# Bacteroides thetaiotaomicron Carboxypeptidase-like regulatory domain-containing protein (BT_1204)

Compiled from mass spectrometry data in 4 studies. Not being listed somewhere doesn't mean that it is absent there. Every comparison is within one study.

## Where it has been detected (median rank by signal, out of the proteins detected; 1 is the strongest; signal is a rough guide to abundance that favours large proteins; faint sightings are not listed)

cultured cells: #1000 of 2000 (3 studies, 480 to 1000)
cultured cells (Bacteroides thetaiotaomicron with Agathobacter rectalis): #1200 of 2000 (1 study)

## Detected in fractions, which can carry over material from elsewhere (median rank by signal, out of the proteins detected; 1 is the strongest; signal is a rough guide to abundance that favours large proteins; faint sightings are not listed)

cultured cells, membranes: #350 of 3200 (1 study)